## Isethionic acid

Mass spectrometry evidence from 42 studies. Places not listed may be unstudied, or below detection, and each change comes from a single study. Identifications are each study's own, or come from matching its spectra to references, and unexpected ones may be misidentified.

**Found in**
feces (Mus musculus); 4 studies
gastrocnemius muscle (Mus musculus); 4 studies
blood plasma (Mus musculus); 3 studies
cecal contents (Mus musculus); 3 studies
urine (Mus musculus); 2 studies
urine (Mus musculus with Clostridium sporogenes); 2 studies
blood serum (Mus musculus); 2 studies
liver (Mus musculus); 2 studies
sea ice (microbial community); 2 studies
seawater (microbial community); 2 studies
latex (Hevea brasiliensis); 1 study
feces (Homo sapiens); 1 study
colorectal cancer cells (Homo sapiens); 1 study
IMR-90 cells (Homo sapiens); 1 study
urine (Homo sapiens); 1 study
gut (Mus musculus); 1 study
feces (Mus musculus with Bacteroides acidifaciens); 1 study
feces (Mus musculus with Clostridia); 1 study
feces (Mus musculus with Escherichia coli); 1 study
small intestine contents (Mus musculus); 1 study
cecal contents (Mus musculus with Bacteroides thetaiotaomicron with Collinsella aerofaciens with Eubacterium rectale with Parabacteroides distasonis with Edwardsiella tarda); 1 study
cecal contents (Mus musculus with Bacteroides thetaiotaomicron with Collinsella aerofaciens with Eubacterium rectale with Parabacteroides distasonis with Edwardsiella tarda with Clostridium sporogenes); 1 study
cecal contents (Mus musculus with Bacteroides thetaiotaomicron); 1 study
cecal contents (Mus musculus with Clostridium sporogenes); 1 study
cecal contents (Mus musculus with Anaerostipes sp.); 1 study
cecal contents (Mus musculus with Citrobacter portucalensis); 1 study
feces (Mus musculus with Bacteroides thetaiotaomicron with Collinsella aerofaciens with Eubacterium rectale with Parabacteroides distasonis with Edwardsiella tarda); 1 study
feces (Mus musculus with Bacteroides thetaiotaomicron with Collinsella aerofaciens with Eubacterium rectale with Parabacteroides distasonis with Edwardsiella tarda with Clostridium sporogenes); 1 study
feces (Mus musculus with Bacteroides thetaiotaomicron); 1 study
feces (Mus musculus with Clostridium sporogenes); 1 study
feces (Mus musculus with Anaerostipes sp.); 1 study
feces (Mus musculus with Citrobacter portucalensis); 1 study
urine (Mus musculus with Bacteroides thetaiotaomicron with Collinsella aerofaciens with Eubacterium rectale with Parabacteroides distasonis with Edwardsiella tarda); 1 study
urine (Mus musculus with Bacteroides thetaiotaomicron with Collinsella aerofaciens with Eubacterium rectale with Parabacteroides distasonis with Edwardsiella tarda with Clostridium sporogenes); 1 study
urine (Mus musculus with Bacteroides thetaiotaomicron); 1 study
urine (Mus musculus with Anaerostipes sp.); 1 study
urine (Mus musculus with Citrobacter portucalensis); 1 study
brown adipose tissue (Mus musculus); 1 study
cecum (Mus musculus); 1 study
embryonic liver (Mus musculus); 1 study
embryonic cerebrospinal fluid (Mus musculus); 1 study
3T3-L1 cells (Mus musculus); 1 study
skeletal muscle (Oryctolagus cuniculus); 1 study
liver (Rattus norvegicus); 1 study
urine (Rattus norvegicus); 1 study
cerebral cortex (Rattus norvegicus); 1 study
small intestine contents (microbial community with Mus musculus); 1 study
cecal contents (microbial community with Mus musculus); 1 study
marine plankton (microbial community); 1 study
feces (microbial community with Mus musculus); 1 study
open ocean surface seawater (microbial community); 1 study
feces (microbial community with Homo sapiens); 1 study
open ocean seawater (microbial community); 1 study
surface seawater (microbial community); 1 study
deep chlorophyll maximum (microbial community); 1 study
oceanic water column (microbial community); 1 study

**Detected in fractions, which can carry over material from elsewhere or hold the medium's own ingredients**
surface seawater, particulate matter (microbial community); 1 study

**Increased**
blood plasma of C57BL/6 mice; high-fat diet vs normal diet: 1.5x (n=5)
cecal contents of adult C57BL/6 mice; streptomycin treatment vs untreated: 4.8x (n=4)
cecal contents of adult male Swiss Webster mice; five-member bacterial community vs germ-free: 1.6x (n=5)
cecal contents of mice; 36 °C vs 22 °C ambient temperature for 7 days: 2x (n=10)
feces of adult male Swiss Webster mice; Citrobacter portucalensis mono-colonization vs germ-free: 1.5x (n=8)
liver of 6-week-old C57BL/6N mice; Pnpla8 knockout vs wild type: 2.5x (n=4)

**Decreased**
plasma of 11-week-old male C57BL/6J mice; 7 days hindlimb immobilization vs control: 1.8x (n=4)
cecal contents of adult male Swiss Webster mice; conventional microbiota vs germ-free: 17x (n=3)
cecal contents of BALB/c mice colonized with a 14-member synthetic human gut microbiota vs cecal contents of germ-free BALB/c mice; 14SM colonization vs germ-free, both on fiber-free diet: 27x (n=4)
cecal contents of BALB/c mice colonized with a 14-member synthetic human gut microbiota vs cecal contents of germ-free BALB/c mice; 14SM colonization vs germ-free, both on fiber-rich diet: 17x (n=4)
feces of germ-free C57BL/6 mice; Clostridia consortium colonization vs germ-free: 3.7x (n=4)
feces of germ-free C57BL/6 mice; Escherichia coli colonization vs germ-free: 9.2x (n=3)
feces of adult male Swiss Webster mice; conventional microbiota vs germ-free: 14x (n=3)
gastrocnemius muscle of 11-week-old male C57BL/6J mice; 7 days hindlimb immobilization vs control: 1.6x (n=4)
particulate microbial community from surface seawater (15 m) of the North Pacific Subtropical Gyre; 02:00 vs 14:00 sampling time: 1.7x (n=17)
suspended particulate matter from the North Pacific Subtropical Gyre collected on 0.2 um filters; anticyclonic vs cyclonic eddy center, 10 m above deep chlorophyll maximum: 3.6x (n=3)
suspended particulate matter from the North Pacific Subtropical Gyre collected on 0.2 um filters; anticyclonic vs cyclonic eddy center, 20 m above deep chlorophyll maximum: 4.8x (n=3)
suspended particulate matter from the North Pacific Subtropical Gyre collected on 0.2 um filters; anticyclonic vs cyclonic eddy center, 10 m below deep chlorophyll maximum: 4.2x (n=3)
suspended particulate matter from the North Pacific Subtropical Gyre collected on 0.2 um filters; anticyclonic vs cyclonic eddy center, 20 m below deep chlorophyll maximum: 3.8x (n=3)
urine of adult male Swiss Webster mice; five-member bacterial community vs germ-free: 1.7x (n=3)
urine of adult male Swiss Webster mice; six-member bacterial community vs germ-free: 1.5x (n=3)
urine of adult male Swiss Webster mice; conventional microbiota vs germ-free: 4x (n=3)

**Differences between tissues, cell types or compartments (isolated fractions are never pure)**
suspended particulate matter from the North Pacific Subtropical Gyre collected on 0.2 um filters; deep chlorophyll maximum vs surface: 1.8x higher (n=33)
suspended particulate matter from the North Pacific Subtropical Gyre collected on 0.2 um filters; 175 m vs deep chlorophyll maximum: 6.8x lower (n=33)